Title: Felis catus NIF3L1 (NIF3-like protein 1)

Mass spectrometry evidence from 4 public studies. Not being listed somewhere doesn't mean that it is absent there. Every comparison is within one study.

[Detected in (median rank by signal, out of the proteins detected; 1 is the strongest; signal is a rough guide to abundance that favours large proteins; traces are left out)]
- skeletal muscle — #410 of 2100 (1 study)
- brain — #540 of 1300 (1 study)
- renal cortex — #1100 of 2600 (1 study)
- oocytes — #1900 of 3200 (1 study)
- renal medulla — #1600 of 2400 (1 study)